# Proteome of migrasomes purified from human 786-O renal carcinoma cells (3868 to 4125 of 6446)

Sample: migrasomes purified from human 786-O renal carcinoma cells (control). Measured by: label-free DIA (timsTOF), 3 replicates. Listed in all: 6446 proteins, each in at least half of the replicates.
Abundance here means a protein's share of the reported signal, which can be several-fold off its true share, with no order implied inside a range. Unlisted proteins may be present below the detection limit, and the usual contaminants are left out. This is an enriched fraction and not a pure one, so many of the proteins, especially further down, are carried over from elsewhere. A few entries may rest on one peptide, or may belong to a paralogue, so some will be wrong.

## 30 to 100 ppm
Tyrosine-protein kinase ABL2 (ABL2): annotated in: cytoplasm and cytoskeleton; Double-stranded RNA-specific adenosine deaminase (ADAR): annotated in: cytoplasm and nucleus; Uncharacterized aarF domain-containing protein kinase 5 (ADCK5): annotated in: membrane; A-kinase anchor protein 13 (AKAP13): annotated in: cytoplasm and cytosol; Ankyrin repeat and KH domain-containing protein 1 (ANKHD1): annotated in: cytoplasm; Beta-1,3-galactosyltransferase 5 (B3GALT5): annotated in: Golgi; Bridge-like lipid transfer protein family member 2 (BLTP2): annotated in: cell membrane and endoplasmic reticulum; Ribosome biogenesis protein BRX1 homolog (BRIX1): annotated in: nucleus and nucleolus; Rab proteins geranylgeranyltransferase component A 2 (CHML): annotated in: cytoplasm and cytosol; CTD nuclear envelope phosphatase 1 (CTDNEP1): annotated in: endoplasmic reticulum and nucleus; Cullin-4A (CUL4A); Pre-mRNA-splicing factor ATP-dependent RNA helicase PRP16 (DHX38): annotated in: nucleus; Exosome complex component RRP42 (EXOSC7): annotated in: nucleus and nucleolus; Hereditary hemochromatosis protein (HFE): annotated in: cell membrane; IQCJ-SCHIP1 readthrough transcript protein (IQCJ-SCHIP1/SCHIP1): annotated in: cell projection and axon; Lipid droplet assembly factor 1 (LDAF1): annotated in: endoplasmic reticulum and lipid droplet; Leptin receptor gene-related protein (LEPROT): annotated in: Golgi and endosome membrane; U6 snRNA-associated Sm-like protein LSm5 (LSM5): annotated in: nucleus; Mitogen-activated protein kinase kinase kinase kinase 4 (MAP4K4): annotated in: cytoplasm; Ubiquitin carboxyl-terminal hydrolase MINDY-3 (MINDY3): annotated in: nucleus; ATP-dependent (S)-NAD(P)H-hydrate dehydratase (NAXD): annotated in: mitochondrion; Nuclear factor NF-kappa-B p105 subunit (NFKB1): annotated in: cytoplasm and nucleus; Nucleolar protein 6 (NOL6): annotated in: nucleus and nucleolus; Nebulin-related-anchoring protein (NRAP); Mitochondrial coenzyme A diphosphatase NUDT8 (NUDT8): annotated in: mitochondrion; Pterin-4-alpha-carbinolamine dehydratase (PCBD1): annotated in: cytoplasm and nucleus.
Na(+)/H(+) exchange regulatory cofactor NHE-RF3 (PDZK1): annotated in: membrane and cell membrane; Phosphatidylinositol 4-kinase type 2-beta (PI4K2B): annotated in: cytoplasm and cytosol; Putative phospholipase B-like 2 (PLBD2): annotated in: lysosome; Peptidyl-prolyl cis-trans isomerase D (PPID): annotated in: cytoplasm and nucleus; Ran-binding protein 9 (RANBP9): annotated in: cytoplasm and nucleus; Reticulophagy regulator 3 (RETREG3): annotated in: endoplasmic reticulum; Protein SEC13 homolog (SEC13): annotated in: cytoplasmic vesicle and copii-coated vesicle membrane; Superkiller complex protein 2 (SKIC2): annotated in: nucleus and cytoplasm; Superkiller complex protein 8 (SKIC8): annotated in: nucleus and cytoplasm; b(0,+)-type amino acid transporter 1 (SLC7A9): annotated in: apical cell membrane and cell membrane; Sodium/hydrogen exchanger 6 (SLC9A6): annotated in: endosome membrane and recycling endosome membrane; Transmembrane protein 51 (TMEM51): annotated in: membrane; Trafficking protein particle complex subunit 5 (TRAPPC5): annotated in: Golgi and endoplasmic reticulum; Thyroid receptor-interacting protein 11 (TRIP11): annotated in: Golgi and cytoplasm; Tetratricopeptide repeat protein 4 (TTC4): annotated in: nucleus and nucleoplasm; Regulator of nonsense transcripts 2 (UPF2): annotated in: cytoplasm and perinuclear region.

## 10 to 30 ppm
Acetoacetyl-CoA synthetase (AACS): annotated in: cytoplasm and cytosol; Phosphatidylserine lipase ABHD16A (ABHD16A): annotated in: membrane; Alpha/beta hydrolase domain-containing protein 17B (ABHD17B): annotated in: cell membrane and recycling endosome membrane; Actin-binding LIM protein 3 (ABLIM3): annotated in: cytoplasm; Acyl-CoA dehydrogenase family member 10 (ACAD10); Isobutyryl-CoA dehydrogenase, mitochondrial (ACAD8): annotated in: mitochondrion; Malonate--CoA ligase ACSF3, mitochondrial (ACSF3): annotated in: mitochondrion; Adenylate cyclase type 6 (ADCY6): annotated in: cell membrane and cell projection; Adhesion G protein-coupled receptor A3 (ADGRA3): annotated in: membrane; 1-acyl-sn-glycerol-3-phosphate acyltransferase epsilon (AGPAT5): annotated in: endoplasmic reticulum and nucleus; Protein ELYS (AHCTF1): annotated in: cytoplasm and nucleus; Aflatoxin B1 aldehyde reductase member 2 (AKR7A2): annotated in: mitochondrion and Golgi; Anaphase-promoting complex subunit 1 (ANAPC1); Ankyrin repeat domain-containing protein 2 (ANKRD2): annotated in: cytoplasm and myofibril; E3 ubiquitin-protein ligase ARIH2 (ARIH2): annotated in: nucleus and cytoplasm; Arginyl-tRNA--protein transferase 1 (ATE1): annotated in: nucleus and cytoplasm; Sodium/potassium-transporting ATPase subunit alpha-4 (ATP1A4): annotated in: cell membrane; V-type proton ATPase subunit F (ATP6V1F): annotated in: cytoplasmic vesicle and secretory vesicle; Beta-1,4-galactosyltransferase 4 (B4GALT4): annotated in: Golgi and secreted; Bone morphogenetic protein 1 (BMP1): annotated in: Golgi and secreted; Uncharacterized protein C20orf144 (C20orf144); UPF0415 protein C7orf25 (C7orf25); Calcium/calmodulin-dependent protein kinase kinase 2 (CAMKK2): annotated in: nucleus and cytoplasm.
Adenylyl cyclase-associated protein 2 (CAP2): annotated in: cell membrane; Protein CASC3 (CASC3): annotated in: cytoplasm and perinuclear region; Coiled-coil and C2 domain-containing protein 1B (CC2D1B): annotated in: nucleus; G2/mitotic-specific cyclin-B1 (CCNB1): annotated in: cytoplasm and nucleus; CD63 antigen (CD63): annotated in: cell membrane and lysosome; Cell division cycle protein 16 homolog (CDC16): annotated in: cytoplasm and cytoskeleton; Cyclin-dependent kinase 11B (CDK11B/CDK11A): annotated in: cytoplasm and nucleus; Centromere-associated protein E (CENPE): annotated in: chromosome and centromere; Calmegin (CLGN): annotated in: endoplasmic reticulum; Contactin-associated protein 1 (CNTNAP1): annotated in: membrane and cell junction; Conserved oligomeric Golgi complex subunit 4 (COG4): annotated in: cytoplasm and cytosol; Collagen alpha-2(IV) chain (COL4A2): annotated in: secreted and extracellular space; COMM domain-containing protein 3 (COMMD3): annotated in: cytoplasm and nucleus; COMM domain-containing protein 7 (COMMD7): annotated in: cytoplasmic vesicle; Atypical kinase COQ8B, mitochondrial (COQ8B): annotated in: mitochondrion and cytoplasm; Coronin-1A (CORO1A): annotated in: cytoplasm and cytoskeleton; cAMP-responsive element-binding protein-like 2 (CREBL2): annotated in: nucleus; Alpha-crystallin B chain (CRYAB): annotated in: cytoplasm and nucleus; Alpha-catulin (CTNNAL1): annotated in: cytoplasm and cytoskeleton; Dipeptidyl peptidase 1 (CTSC): annotated in: lysosome; Uncharacterized protein CXorf38 (CXorf38); Disabled homolog 2 (DAB2): annotated in: cytoplasm and cytoplasmic vesicle; dCTP pyrophosphatase 1 (DCTPP1): annotated in: mitochondrion and nucleus.
DENN domain-containing protein 10 (DENND10): annotated in: late endosome; Protein DENND6A (DENND6A): annotated in: recycling endosome and cytoplasm; DEP domain-containing protein 7 (DEPDC7); Deoxyhypusine synthase (DHPS); Probable ATP-dependent RNA helicase DHX37 (DHX37): annotated in: nucleus and nucleolus; H/ACA ribonucleoprotein complex subunit DKC1 (DKC1): annotated in: nucleus and nucleolus; Dynein axonemal assembly factor 10 (DNAAF10): annotated in: dynein axonemal particle; DnaJ homolog subfamily B member 12 (DNAJB12): annotated in: endoplasmic reticulum and nucleus; DnaJ homolog subfamily B member 4 (DNAJB4): annotated in: cytoplasm and cell membrane; ER degradation-enhancing alpha-mannosidase-like protein 2 (EDEM2): annotated in: endoplasmic reticulum; Early endosome antigen 1 (EEA1): annotated in: cytoplasm and early endosome membrane; Eukaryotic translation initiation factor 2D (EIF2D): annotated in: cytoplasm; Ectonucleoside triphosphate diphosphohydrolase 7 (ENTPD7): annotated in: cytoplasmic vesicle membrane; Ephrin type-A receptor 5 (EPHA5): annotated in: cell membrane and cell projection; Protein FAM171A1 (FAM171A1): annotated in: cell membrane; Protein FAM171A2 (FAM171A2): annotated in: membrane; Uncharacterized protein FAM241A (FAM241A): annotated in: membrane; Protein FAM53C (FAM53C); High affinity immunoglobulin gamma Fc receptor I (FCGR1A): annotated in: cell membrane; Squalene synthase (FDFT1): annotated in: endoplasmic reticulum; FK506-binding protein 15 (FKBP15): annotated in: cytoplasm and cell projection; Protein farnesyltransferase/geranylgeranyltransferase type-1 subunit alpha (FNTA); H/ACA ribonucleoprotein complex subunit 1 (GAR1): annotated in: nucleus and nucleolus.
Lysosomal acid glucosylceramidase (GBA1): annotated in: lysosome; FAD-linked sulfhydryl oxidase ALR (GFER): annotated in: mitochondrion and cytoplasm; Glutamine synthetase (GLUL): annotated in: cytoplasm and cytosol; Mannose-1-phosphate guanylyltransferase catalytic subunit beta (GMPPB): annotated in: cytoplasm; Guanine nucleotide-binding protein-like 3 (GNL3): annotated in: nucleus and nucleolus; EKC/KEOPS complex subunit GON7 (GON7): annotated in: nucleus; G-protein-signaling modulator 2 (GPSM2): annotated in: cytoplasm and cell cortex; Glycogen synthase kinase-3 beta (GSK3B): annotated in: cytoplasm and nucleus; Maleylacetoacetate isomerase (GSTZ1): annotated in: cytoplasm; General transcription factor IIE subunit 1 (GTF2E1): annotated in: nucleus; General transcription factor IIH subunit 4 (GTF2H4): annotated in: nucleus; Histone deacetylase 4 (HDAC4): annotated in: nucleus and cytoplasm; E3 ubiquitin-protein ligase HECW1 (HECW1): annotated in: cytoplasm; HLA class I histocompatibility antigen, alpha chain E (HLA-E): annotated in: cell membrane and Golgi; HLA class I histocompatibility antigen, alpha chain G (HLA-G): annotated in: cell membrane and endoplasmic reticulum; Heterogeneous nuclear ribonucleoprotein U-like protein 1 (HNRNPUL1): annotated in: nucleus; Iron-sulfur cluster co-chaperone protein HscB (HSCB): annotated in: cytoplasm and mitochondrion; Heat shock 70 kDa protein 12A (HSPA12A): annotated in: cytoplasm and nucleus; Heat shock 70 kDa protein 14 (HSPA14): annotated in: cytoplasm and cytosol; 17S U2 SnRNP complex component HTATSF1 (HTATSF1): annotated in: nucleus and chromosome; Serine protease HTRA2, mitochondrial (HTRA2): annotated in: mitochondrion and endoplasmic reticulum; Interleukin-1 receptor accessory protein (IL1RAP): annotated in: cell membrane and secreted; Integrin-linked kinase-associated serine/threonine phosphatase 2C (ILKAP): annotated in: cytoplasm.
Phosphatidylinositol 3,4,5-trisphosphate 5-phosphatase 2 (INPPL1): annotated in: cytoplasm and cytosol; Intermediate conductance calcium-activated potassium channel protein 4 (KCNN4): annotated in: cell membrane and cell projection; BTB/POZ domain-containing protein KCTD5 (KCTD5): annotated in: cytoplasm and cytosol; Uncharacterized protein KIAA1671 (KIAA1671); Lysosome-associated membrane glycoprotein 2 (LAMP2): annotated in: lysosome and endosome membrane; Ribosomal biogenesis protein LAS1L (LAS1L): annotated in: nucleus and nucleolus; Acyl-CoA:lysophosphatidylglycerol acyltransferase 1 (LPGAT1): annotated in: endoplasmic reticulum; Low-density lipoprotein receptor-related protein 5 (LRP5): annotated in: membrane and endoplasmic reticulum; Membrane-associated guanylate kinase, WW and PDZ domain-containing protein 1 (MAGI1): annotated in: cell junction and tight junction; MAM domain-containing protein 2 (MAMDC2): annotated in: secreted and extracellular space; Microtubule-associated protein 1S (MAP1S): annotated in: nucleus and cytoplasm; MAP kinase-activated protein kinase 3 (MAPKAPK3): annotated in: nucleus and cytoplasm; MARVEL domain-containing protein 1 (MARVELD1): annotated in: cell membrane and cytoplasm; Methionine adenosyltransferase 2 subunit beta (MAT2B); Multiple coagulation factor deficiency protein 2 (MCFD2): annotated in: endoplasmic reticulum and Golgi; E3 ubiquitin-protein ligase Midline-1 (MID1): annotated in: cytoplasm and cytoskeleton; Target of rapamycin complex subunit LST8 (MLST8): annotated in: lysosome and cytoplasm; Motile sperm domain-containing protein 2 (MOSPD2): annotated in: endoplasmic reticulum; Metallophosphoesterase 1 (MPPE1): annotated in: endoplasmic reticulum; Double-strand break repair protein MRE11 (MRE11): annotated in: nucleus and chromosome; Large ribosomal subunit protein mL41 (MRPL41): annotated in: mitochondrion; Transcription termination factor 1, mitochondrial (MTERF1): annotated in: mitochondrion; Myotubularin-related protein 12 (MTMR12): annotated in: cytoplasm and sarcoplasmic reticulum.
Mitochondrial ubiquitin ligase activator of NFKB 1 (MUL1): annotated in: mitochondrion and peroxisome; Neurobeachin-like protein 1 (NBEAL1); Condensin-2 complex subunit G2 (NCAPG2): annotated in: nucleus; Condensin complex subunit 2 (NCAPH): annotated in: nucleus and cytoplasm; Serine/threonine-protein kinase Nek1 (NEK1): annotated in: nucleus and cytoplasm; Nuclear factor 1 B-type (NFIB): annotated in: nucleus; NF-X1-type zinc finger protein NFXL1 (NFXL1): annotated in: membrane; H/ACA ribonucleoprotein complex subunit 3 (NOP10): annotated in: nucleus and nucleolus; 28S rRNA (cytosine(4447)-C(5))-methyltransferase (NOP2): annotated in: nucleus and nucleolus; Nucleolar protein 9 (NOP9); Cytosolic Fe-S cluster assembly factor NUBP2 (NUBP2): annotated in: nucleus and cytoplasm; Iron-sulfur cluster transfer protein NUBPL (NUBPL): annotated in: mitochondrion; Opioid growth factor receptor (OGFR): annotated in: cytoplasm and nucleus; Origin recognition complex subunit 4 (ORC4): annotated in: nucleus; Oxysterol-binding protein-related protein 3 (OSBPL3): annotated in: endoplasmic reticulum and cytoplasm; Oligosaccharyltransferase complex subunit OSTC (OSTC): annotated in: endoplasmic reticulum and membrane; Phenazine biosynthesis-like domain-containing protein (PBLD); PCI domain-containing protein 2 (PCID2): annotated in: cytoplasm and nucleus; Phosphatidylinositol-binding clathrin assembly protein (PICALM): annotated in: cell membrane and membrane; Type 1 phosphatidylinositol 4,5-bisphosphate 4-phosphatase (PIP4P1): annotated in: late endosome membrane and lysosome; Pirin (PIR): annotated in: nucleus and cytoplasm; Pyridoxal phosphate homeostasis protein (PLPBP); Serine/threonine-protein phosphatase PP1-beta catalytic subunit (PPP1CB): annotated in: cytoplasm and nucleus.
Serine/threonine-protein phosphatase 6 regulatory subunit 1 (PPP6R1): annotated in: cytoplasm; Serine/threonine-protein phosphatase 6 regulatory subunit 2 (PPP6R2): annotated in: cytoplasm; Pre-mRNA-splicing factor 38A (PRPF38A): annotated in: nucleus; Proteasome subunit beta type-6 (PSMB6): annotated in: cytoplasm and nucleus; Pentatricopeptide repeat-containing protein 2, mitochondrial (PTCD2): annotated in: mitochondrion; N-acetyltaurine hydrolase (PTER): annotated in: cytoplasm and cytosol; Receptor-type tyrosine-protein phosphatase kappa (PTPRK): annotated in: cell junction and adherens junction; Rab5 GDP/GTP exchange factor (RABGEF1): annotated in: cytoplasm and early endosome; Ras-related C3 botulinum toxin substrate 3 (RAC3): annotated in: cytoplasm and endomembrane system; Ral GTPase-activating protein subunit beta (RALGAPB); RNA-binding protein 4B (RBM4B): annotated in: nucleus and nucleolus; RING finger and CHY zinc finger domain-containing protein 1 (RCHY1): annotated in: nucleus and cytoplasm; RNA 3'-terminal phosphate cyclase-like protein (RCL1): annotated in: nucleus and nucleolus; Retinol dehydrogenase 10 (RDH10): annotated in: microsome membrane and endoplasmic reticulum; RAB11-binding protein RELCH (RELCH): annotated in: recycling endosome and Golgi; Ribonucleoside-diphosphate reductase subunit M2 B (RRM2B): annotated in: cytoplasm and nucleus; Myotubularin-related protein 13 (SBF2): annotated in: cytoplasm and perinuclear region; Stearoyl-CoA desaturase 5 (SCD5): annotated in: endoplasmic reticulum; Succinate dehydrogenase assembly factor 3, mitochondrial (SDHAF3): annotated in: mitochondrion; Signal peptidase complex catalytic subunit SEC11C (SEC11C): annotated in: endoplasmic reticulum; Protein sel-1 homolog 3 (SEL1L3): annotated in: membrane; Protein adenylyltransferase SelO, mitochondrial (SELENOO): annotated in: mitochondrion; Seizure 6-like protein 2 (SEZ6L2): annotated in: cell membrane and endoplasmic reticulum.
SH2 domain-containing protein 5 (SH2D5): annotated in: postsynaptic density; Adapter SH3BGRL (SH3BGRL): annotated in: cytoplasm and cytosol; Endophilin-B2 (SH3GLB2): annotated in: cytoplasm; E3 ubiquitin-protein ligase SH3RF1 (SH3RF1): annotated in: cytoplasm and perinuclear region; Sedoheptulokinase (SHPK): annotated in: cytoplasm; Protein Shroom2 (SHROOM2): annotated in: apical cell membrane and cell junction; SKA complex subunit 1 (SKA1): annotated in: cytoplasm and cytoskeleton; Superkiller complex protein 3 (SKIC3): annotated in: cytoplasm and nucleus; Sodium-dependent phosphate transporter 1 (SLC20A1): annotated in: cell membrane; Sodium-dependent phosphate transporter 2 (SLC20A2): annotated in: cell membrane and apical cell membrane; Mitochondrial adenyl nucleotide antiporter SLC25A25 (SLC25A25): annotated in: mitochondrion; Long-chain fatty acid transport protein 1 (SLC27A1): annotated in: cell membrane and endomembrane system; Solute carrier family 2, facilitated glucose transporter member 6 (SLC2A6): annotated in: lysosome; Zinc transporter 6 (SLC30A6): annotated in: Golgi; Solute carrier family 35 member B1 (SLC35B1): annotated in: endoplasmic reticulum; Choline transporter-like protein 2 (SLC44A2): annotated in: cell membrane and mitochondrion; Mothers against decapentaplegic homolog 5 (SMAD5): annotated in: cytoplasm and nucleus; SWI/SNF complex subunit SMARCC1 (SMARCC1): annotated in: nucleus and cytoplasm; Nonsense-mediated mRNA decay factor SMG5 (SMG5): annotated in: cytoplasm and nucleus; Small integral membrane protein 7 (SMIM7): annotated in: membrane; Small nuclear ribonucleoprotein Sm D3 (SNRPD3): annotated in: cytoplasm and cytosol; Small nuclear ribonucleoprotein F (SNRPF): annotated in: cytoplasm and cytosol; Spermatogenesis-associated serine-rich protein 2 (SPATS2): annotated in: cytoplasm.
RNA polymerase II subunit A C-terminal domain phosphatase SSU72 (SSU72): annotated in: nucleus and cytoplasm; Double-stranded RNA-binding protein Staufen homolog 1 (STAU1): annotated in: cytoplasm and rough endoplasmic reticulum; Serine/threonine-protein kinase 35 (STK35): annotated in: nucleus and nucleolus; Syntaxin-2 (STX2): annotated in: membrane; Syncoilin (SYNC): annotated in: cytoplasm and perinuclear region; Testis-expressed protein 264 (TEX264): annotated in: endoplasmic reticulum and cytoplasmic vesicle; Tuftelin-interacting protein 11 (TFIP11): annotated in: cytoplasm and nucleus; TATA element modulatory factor (TMF1): annotated in: cytoplasm and nucleus; Tumor necrosis factor ligand superfamily member 9 (TNFSF9): annotated in: membrane; DNA topoisomerase I, mitochondrial (TOP1MT): annotated in: mitochondrion; Apoptosis-stimulating of p53 protein 2 (TP53BP2): annotated in: cytoplasm and perinuclear region; tRNA (uracil-5-)-methyltransferase homolog A (TRMT2A): annotated in: cytoplasm and cytosol; Pre-rRNA-processing protein TSR1 homolog (TSR1): annotated in: nucleus and nucleolus; Thioredoxin domain-containing protein 11 (TXNDC11): annotated in: endoplasmic reticulum; U2 snRNP-associated SURP motif-containing protein (U2SURP): annotated in: nucleus; Ubiquitin-like modifier-activating enzyme 5 (UBA5): annotated in: cytoplasm and nucleus; E3 ubiquitin-protein ligase UBR3 (UBR3): annotated in: membrane; Ubiquitin carboxyl-terminal hydrolase 39 (USP39): annotated in: nucleus; Vesicle-associated membrane protein 7 (VAMP7): annotated in: cytoplasmic vesicle and secretory vesicle membrane; Spermatogenesis-defective protein 39 homolog (VIPAS39): annotated in: cytoplasm and cytoplasmic vesicle; Vacuolar protein sorting-associated protein 18 homolog (VPS18): annotated in: late endosome membrane and lysosome; Vacuolar protein sorting-associated protein 8 homolog (VPS8): annotated in: early endosome; Actin nucleation-promoting factor WASL (WASL): annotated in: cytoplasm and cytoskeleton.
WD repeat-containing protein 20 (WDR20): annotated in: cytoplasm and nucleus; WD repeat-containing protein 55 (WDR55): annotated in: nucleus and nucleolus; Exportin-T (XPOT): annotated in: nucleus and cytoplasm; 5'-3' exoribonuclease 2 (XRN2): annotated in: nucleus and nucleolus; Zinc finger CCCH domain-containing protein 7A (ZC3H7A): annotated in: nucleus; Zinc finger FYVE domain-containing protein 26 (ZFYVE26): annotated in: cytoplasm and cytoskeleton; Cytoplasmic 60S subunit biogenesis factor ZNF622 (ZNF622): annotated in: cytoplasm and nucleus; Zinc-regulated GTPase metalloprotein activator 1B (ZNG1B): annotated in: nucleus; Zinc finger protein ZPR1 (ZPR1): annotated in: nucleus and nucleolus.